## LOC_Os12g36640 Fiber protein Fb19, putative, expressed in Oryza sativa

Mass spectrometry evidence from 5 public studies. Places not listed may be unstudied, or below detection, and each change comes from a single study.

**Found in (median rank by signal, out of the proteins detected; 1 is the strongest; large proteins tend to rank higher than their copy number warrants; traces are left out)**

• leaf (Oryza sativa with Magnaporthe oryzae) [rank 440 of 2300 (1 study)]
• shoot (Oryza sativa with Rhizoctonia solani) [rank 640 of 4300 (1 study)]
• shoot [rank 700 of 4300 (1 study)]
• leaf [rank 580 of 2900 (3 studies, 330 to 3500)]
• leaf (Oryza sativa with Schizotetranychus oryzae) [rank 280 of 510 (1 study)]

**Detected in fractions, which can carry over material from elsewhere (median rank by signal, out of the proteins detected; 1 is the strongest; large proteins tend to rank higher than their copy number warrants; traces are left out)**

• shoot, extracellular vesicles (Oryza sativa with Rhizoctonia solani) [rank 360 of 3300 (1 study)]
• leaf, plasma membrane [rank 300 of 2000 (1 study)]
• etiolated seedling, plasma membrane [rank 260 of 1500 (1 study)]
• shoot, extracellular vesicles [rank 450 of 3900 (1 study)]
• leaf sheath, plasma membrane [rank 390 of 1900 (1 study)]